Chlorocebus sabaeus POLR2B DNA-directed RNA polymerase subunit beta

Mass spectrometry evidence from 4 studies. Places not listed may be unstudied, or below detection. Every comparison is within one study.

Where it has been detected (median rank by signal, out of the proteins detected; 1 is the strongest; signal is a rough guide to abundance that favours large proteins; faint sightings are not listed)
- Vero E6 cells  no. 830 of 5100 (2 studies, 420 to 1200)
- Vero E6 cells (Chlorocebus sabaeus with Severe acute respiratory syndrome coronavirus 2)  no. 1200 of 4400 (3 studies, 590 to 1400)
- COS-7 cells  no. 2100 of 7900 (1 study)